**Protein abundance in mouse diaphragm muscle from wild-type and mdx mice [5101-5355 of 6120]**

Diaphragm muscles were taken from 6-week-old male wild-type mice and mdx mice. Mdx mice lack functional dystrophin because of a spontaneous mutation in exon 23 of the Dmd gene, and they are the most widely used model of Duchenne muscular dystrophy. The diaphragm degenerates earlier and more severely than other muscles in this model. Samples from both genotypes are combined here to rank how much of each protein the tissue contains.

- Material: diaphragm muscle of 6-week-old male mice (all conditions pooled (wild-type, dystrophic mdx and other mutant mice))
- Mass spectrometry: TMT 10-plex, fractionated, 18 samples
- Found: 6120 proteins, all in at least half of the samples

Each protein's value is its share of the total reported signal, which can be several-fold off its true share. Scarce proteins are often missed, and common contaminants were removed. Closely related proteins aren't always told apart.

symbol	protein	abundance (ppm)
Flcn	Folliculin	12
Vezt	Vezatin	12
Irf2bp2	Interferon regulatory factor 2-binding protein 2	12
Aff4	AF4/FMR2 family member 4	12
Ahcyl2	Putative adenosylhomocysteinase 3	12
Ciao2a	Cytosolic iron-sulfur assembly component 2A	12
Ccdc9b	Coiled-coil domain-containing protein 9B	11
Rrp15	RRP15-like protein	11
Tubb4a	Tubulin beta-4A chain	11
Ngdn	Neuroguidin	11
Aldoc	Fructose-bisphosphate aldolase C	11
Ganc	Neutral alpha-glucosidase C	11
Ltn1	E3 ubiquitin-protein ligase listerin	11
Evc2	Limbin	11
Akr1c6	Estradiol 17 beta-dehydrogenase 5	11
Cnot7	CCR4-NOT transcription complex subunit 7	11
Slc35f6	Solute carrier family 35 member F6	11
Ap3s1	AP-3 complex subunit sigma-1	11
Tarbp2	RISC-loading complex subunit TARBP2	11
Tpcn1	Two pore calcium channel protein 1	11
Pla2g15	Lysosomal phospholipase A and acyltransferase	11
Slpi	Antileukoproteinase	11
Aida	Axin interactor, dorsalization-associated protein	11
Snip1	Smad nuclear-interacting protein 1	11
Srbd1	S1 RNA-binding domain-containing protein 1	11
Stat5a	Signal transducer and activator of transcription 5A	11
Kansl1	KAT8 regulatory NSL complex subunit 1	11
Nudt14	Uridine diphosphate glucose pyrophosphatase NUDT14	11
Zfyve21	Zinc finger FYVE domain-containing protein 21	11
Mbl1	Mannose-binding protein A	11
Asb13	Ankyrin repeat and SOCS box protein 13	11
Mfsd10	Major facilitator superfamily domain-containing protein 10	11
Lyplal1	Lysophospholipase-like protein 1	11
Paip2b	Polyadenylate-binding protein-interacting protein 2B	11
Rufy2	RUN and FYVE domain-containing protein 2	11
Recql	ATP-dependent DNA helicase Q1	11
Gmds	GDP-mannose 4,6 dehydratase	11
Virma	Protein virilizer homolog	11
Psmg4	Proteasome assembly chaperone 4	11
Tysnd1	Peroxisomal leader peptide-processing protease	11
Serpinb5	Serpin B5	11
Fxyd6	FXYD domain-containing ion transport regulator 6	11
Dimt1	Dimethyladenosine transferase	11
Dus2	tRNA-dihydrouridine(20) synthase [NAD(P)+]-like	11
Dyrk1b	Dual specificity tyrosine-phosphorylation-regulated kinase 1B	11
Antxr2	Anthrax toxin receptor 2	11
Uox	Uricase	11
Slc43a1	Large neutral amino acids transporter small subunit 3	11
Exoc3l1	Exocyst complex component 3-like protein	11
Hmgcs2	Hydroxymethylglutaryl-CoA synthase, mitochondrial	11
C2cd5	C2 domain-containing protein 5	11
Tomm40l	Mitochondrial import receptor subunit TOM40B	11
Bccip	BRCA2 and CDKN1A-interacting protein	11
Srek1	Splicing regulatory glutamine/lysine-rich protein 1	11
Wtap	Pre-mRNA-splicing regulator WTAP	11
Sdhaf1	Succinate dehydrogenase assembly factor 1, mitochondrial	11
Kiaa0513	Uncharacterized protein KIAA0513	11
Gtpbp3	5-taurinomethyluridine-[tRNA] synthase subunit GTPB3, mitochondrial	11
Tspan9	Tetraspanin-9	11
Hs2st1	Heparan sulfate 2-O-sulfotransferase 1	11
Map3k19	Mitogen-activated protein kinase kinase kinase 19	11
Smcr8	Guanine nucleotide exchange protein SMCR8	11
Ca14	Carbonic anhydrase 14	11
Gstt2	Glutathione S-transferase theta-2	11
Mblac1	Metallo-beta-lactamase domain-containing protein 1	11
Leo1	RNA polymerase-associated protein LEO1	11
Ythdf2	YTH domain-containing family protein 2	11
Mbd3	Methyl-CpG-binding domain protein 3	11
Galnt4	Polypeptide N-acetylgalactosaminyltransferase 4	11
Ube2d1	Ubiquitin-conjugating enzyme E2 D1	11
Jund	Transcription factor JunD	11
Urm1	Ubiquitin-related modifier 1	11
Pmp2	Myelin P2 protein	11
Mkln1	Muskelin	11
Yaf2/Rybp	YY1-associated factor 2	11
Fbxo3	F-box only protein 3	11
Man1a2	Mannosyl-oligosaccharide 1,2-alpha-mannosidase IB	11
Nmnat1	Nicotinamide/nicotinic acid mononucleotide adenylyltransferase 1	11
Wdr3	WD repeat-containing protein 3	11
Kcna7	Potassium voltage-gated channel subfamily A member 7	11
Tle5	TLE family member 5	11
Cers2	Ceramide synthase 2	11
Mllt11	Protein AF1q	11
Ints2	Integrator complex subunit 2	11
Sdcbp	Syntenin-1	11
Tmco3	Transmembrane and coiled-coil domain-containing protein 3	11
Apaf1	Apoptotic protease-activating factor 1	11
Bmal1	Basic helix-loop-helix ARNT-like protein 1	11
Xiap	E3 ubiquitin-protein ligase XIAP	11
Pld3	5'-3' exonuclease PLD3	11
Sirt4	NAD-dependent protein lipoamidase sirtuin-4, mitochondrial	11
Aup1	Lipid droplet-regulating VLDL assembly factor AUP1	11
Amot	Angiomotin	11
Abca1	Phospholipid-transporting ATPase ABCA1	11
Rgn	Regucalcin	11
Map3k7	Mitogen-activated protein kinase kinase kinase 7	11
Vps50	Syndetin	11
Pde7a	High affinity 3',5'-cyclic-AMP phosphodiesterase 7A	10
Cep135	Centrosomal protein of 135 kDa	10
Syn2	Synapsin-2	10
Znf24/Znf664/Znf322/…	Zinc finger protein 24	10
Ints4	Integrator complex subunit 4	10
Fam32a	Protein FAM32A	10
Cgn	Cingulin	10
Kti12	Protein KTI12 homolog	10
Osgep	tRNA N6-adenosine threonylcarbamoyltransferase	10
Mios	GATOR2 complex protein MIOS	10
Dmap1	DNA methyltransferase 1-associated protein 1	10
Mfsd1	Lysosomal dipeptide transporter MFSD1	10
Commd2	COMM domain-containing protein 2	10
Dera	Deoxyribose-phosphate aldolase	10
Irak1	Interleukin-1 receptor-associated kinase 1	10
Adprm	Manganese-dependent ADP-ribose/CDP-alcohol diphosphatase	10
Itga4	Integrin alpha-4	10
Fbxw5	F-box/WD repeat-containing protein 5	10
Prpsap2	Phosphoribosyl pyrophosphate synthase-associated protein 2	10
Adcy6	Adenylate cyclase type 6	10
Rflnb	Refilin-B	10
Tmem161b	Transmembrane protein 161B	10
Ehmt2	Histone-lysine N-methyltransferase EHMT2	10
Q5EBG8	Uncharacterized protein C1orf50 homolog	10
Rtn1	Reticulon-1	10
Adpgk	ADP-dependent glucokinase	10
Nubp1	Cytosolic Fe-S cluster assembly factor NUBP1	10
Ilvbl	2-hydroxyacyl-CoA lyase 2	10
Kdm4a	Lysine-specific demethylase 4A	10
Arl6	ADP-ribosylation factor-like protein 6	10
Bnip2	BCL2/adenovirus E1B 19 kDa protein-interacting protein 2	10
Alkbh7	Alpha-ketoglutarate-dependent dioxygenase alkB homolog 7, mitochondrial	10
Slc25a35	Solute carrier family 25 member 35	10
Ppip5k2	Inositol hexakisphosphate and diphosphoinositol-pentakisphosphate kinase 2	10
Cpsf3	Cleavage and polyadenylation specificity factor subunit 3	10
Mertk	Tyrosine-protein kinase Mer	10
Tgfbr2	TGF-beta receptor type-2	10
Sp3	Transcription factor Sp3	10
Gas7	Growth arrest-specific protein 7	10
Ptprg	Receptor-type tyrosine-protein phosphatase gamma	10
Gabpb1	GA-binding protein subunit beta-1	10
Lrrc40	Leucine-rich repeat-containing protein 40	10
Tubgcp3	Gamma-tubulin complex component 3	10
Agap3	Arf-GAP with GTPase, ANK repeat and PH domain-containing protein 3	10
Szt2	KICSTOR complex protein SZT2	10
Rpl37	Large ribosomal subunit protein eL37	10
Lrch3	DISP complex protein LRCH3	9.9
Pip4p1	Type 1 phosphatidylinositol 4,5-bisphosphate 4-phosphatase	9.9
Inpp5b	Type II inositol 1,4,5-trisphosphate 5-phosphatase	9.9
Smn1	Survival motor neuron protein	9.9
Prr12	Proline-rich protein 12	9.9
Ptdss1	Phosphatidylserine synthase 1	9.9
Ubl3	Ubiquitin-like protein 3	9.9
Khk	Ketohexokinase	9.9
Khdc4	KH homology domain-containing protein 4	9.9
Tmem205	Transmembrane protein 205	9.9
Rsrc1	Serine/Arginine-related protein 53	9.9
Mfap5	Microfibrillar-associated protein 5	9.9
St3gal5	Lactosylceramide alpha-2,3-sialyltransferase	9.9
Cthrc1	Collagen triple helix repeat-containing protein 1	9.8
Arrb2	Beta-arrestin-2	9.8
Oard1	ADP-ribose glycohydrolase OARD1	9.8
Vps8	Vacuolar protein sorting-associated protein 8 homolog	9.8
Mettl15	12S rRNA N(4)-cytidine methyltransferase METTL15	9.8
Dtnbp1	Dysbindin	9.7
Mvb12b	Multivesicular body subunit 12B	9.7
Nbn	Nibrin	9.7
Chd2	Chromodomain-helicase-DNA-binding protein 2	9.7
St3gal6	Type 2 lactosamine alpha-2,3-sialyltransferase	9.7
Dchs1	Protocadherin-16	9.7
Mid1	E3 ubiquitin-protein ligase Midline-1	9.7
Desi2	Deubiquitinase DESI2	9.7
Ranbp10	Ran-binding protein 10	9.7
Sema4c	Semaphorin-4C	9.7
Nelfb	Negative elongation factor B	9.7
Igf2bp2	Insulin-like growth factor 2 mRNA-binding protein 2	9.7
Fgd2	FYVE, RhoGEF and PH domain-containing protein 2	9.7
Stard3	StAR-related lipid transfer protein 3	9.6
Mpv17	Mitochondrial inner membrane protein Mpv17	9.6
Ltv1	Protein LTV1 homolog	9.6
Tor2a	Torsin-2A	9.6
Agpat2	1-acyl-sn-glycerol-3-phosphate acyltransferase beta	9.6
Eya4	Protein phosphatase EYA4	9.6
Ptcd1	Pentatricopeptide repeat-containing protein 1, mitochondrial	9.6
Rangrf	Ran guanine nucleotide release factor	9.6
Fbxw11/Btrc	F-box/WD repeat-containing protein 11	9.6
Ggcx	Vitamin K-dependent gamma-carboxylase	9.6
Vps26c	Vacuolar protein sorting-associated protein 26C	9.6
Epx	Eosinophil peroxidase	9.5
Ube2v1	Ubiquitin-conjugating enzyme E2 variant 1	9.5
Mief2	Mitochondrial dynamics protein MID49	9.5
Zfx	Zinc finger X-chromosomal protein	9.5
Ckmt1	Creatine kinase U-type, mitochondrial	9.5
Fbxo21	F-box only protein 21	9.5
Pfkfb2	6-phosphofructo-2-kinase/fructose-2,6-bisphosphatase 2	9.5
Smc6	Structural maintenance of chromosomes protein 6	9.5
Syvn1	E3 ubiquitin-protein ligase synoviolin	9.5
Taf11	Transcription initiation factor TFIID subunit 11	9.5
Meak7	MTOR-associated protein MEAK7	9.5
Gpc6	Glypican-6	9.5
Ppp6r2	Serine/threonine-protein phosphatase 6 regulatory subunit 2	9.5
Znf330	Zinc finger protein 330	9.5
Otc	Ornithine transcarbamylase, mitochondrial	9.4
Praf2	PRA1 family protein 2	9.4
Galnt1	Polypeptide N-acetylgalactosaminyltransferase 1	9.4
Fam118b	Protein FAM118B	9.4
Traf2	TNF receptor-associated factor 2	9.4
Utp15	U3 small nucleolar RNA-associated protein 15 homolog	9.4
Med24	Mediator of RNA polymerase II transcription subunit 24	9.4
Rxra/Rxrb/Rxrg	Retinoic acid receptor RXR-alpha	9.4
Pir	Pirin	9.4
Snx15	Sorting nexin-15	9.4
Akap5	A-kinase anchor protein 5	9.4
Rnf7	RING-box protein 2	9.4
Mpeg1	Macrophage-expressed gene 1 protein	9.4
Smad2	Mothers against decapentaplegic homolog 2	9.4
Mest	Mesoderm-specific transcript protein	9.3
Rrs1	Ribosome biogenesis regulatory protein homolog	9.3
Arhgap21	Rho GTPase-activating protein 21	9.3
Trarg1	Trafficking regulator of GLUT4 1	9.3
Slc25a51	Mitochondrial nicotinamide adenine dinucleotide transporter SLC25A51	9.3
Mta1	Metastasis-associated protein MTA1	9.3
Adcy7	Adenylate cyclase type 7	9.3
Ksr1	Kinase suppressor of Ras 1	9.3
Txnip	Thioredoxin-interacting protein	9.3
Anapc13	Anaphase-promoting complex subunit 13	9.3
She	SH2 domain-containing adapter protein E	9.3
Llgl1	Lethal(2) giant larvae protein homolog 1	9.3
Lyrm2	LYR motif-containing protein 2	9.3
Zc3h11a	Zinc finger CCCH domain-containing protein 11A	9.3
Wdr75	WD repeat-containing protein 75	9.3
Snrpf	Small nuclear ribonucleoprotein F	9.2
Rbm19	Probable RNA-binding protein 19	9.2
Fra10ac1	Protein FRA10AC1 homolog	9.2
Tecpr1	Tectonin beta-propeller repeat-containing protein 1	9.2
Pbld2/Pbld1	Phenazine biosynthesis-like domain-containing protein 2	9.2
Mthfr	Methylenetetrahydrofolate reductase (NADPH)	9.2
Elp5	Elongator complex protein 5	9.2
Srpx2	Sushi repeat-containing protein SRPX2	9.2
Arhgap27	Rho GTPase-activating protein 27	9.2
Sptlc2	Serine palmitoyltransferase 2	9.1
Heph	Hephaestin	9.1
Slc4a2	Anion exchange protein 2	9.1
Tdrd7	Tudor domain-containing protein 7	9.1
Fam171a2	Protein FAM171A2	9.1
Inpp5k	Inositol polyphosphate 5-phosphatase K	9.1
Plscr4	Phospholipid scramblase 4	9.1
Blzf1	Golgin-45	9
Bcl2l1	Bcl-2-like protein 1	9
Svs6	Seminal vesicle secretory protein 6	9
Fzd7/Fzd2/Fzd1	Frizzled-7	9
Rbpj	Recombining binding protein suppressor of hairless	9
Lyrm7	Complex III assembly factor LYRM7	9
Pik3cb	Phosphatidylinositol 4,5-bisphosphate 3-kinase catalytic subunit beta isoform	9
Dnph1	5-hydroxymethyl-dUMP N-hydrolase	8.9
Haus7	HAUS augmin-like complex subunit 7	8.9
Thoc6	THO complex subunit 6 homolog	8.9
Cd84	SLAM family member 5	8.9